## Rattus norvegicus Ccdc126 protein (Ccdc126)

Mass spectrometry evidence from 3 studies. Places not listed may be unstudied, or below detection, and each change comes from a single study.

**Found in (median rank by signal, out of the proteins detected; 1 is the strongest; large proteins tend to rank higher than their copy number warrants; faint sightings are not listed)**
• bone marrow mesenchymal stromal cells  #4000 of 7300 (1 study)

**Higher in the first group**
• angiotumoroids of primary rat breast tumor cells co-cultured with adipose-derived microvascular fragments in low-attachment culture vs spheroids of rat adipose-derived microvascular fragments grown in low-attachment culture; angiotumoroid (tumor cells plus microvascular fragments) vs microvascular fragment spheroid: quantified only in Angiotumoroid (n=4)

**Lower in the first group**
• membrane-enriched fraction of rat L6 myoblast cell line differentiated into myotubes; 3 days of differentiation vs undifferentiated myoblasts: 1.6-fold (n=3)
• membrane-enriched fraction of rat L6 myoblast cell line differentiated into myotubes; 7-day myotubes vs undifferentiated myoblasts: 2-fold (n=3)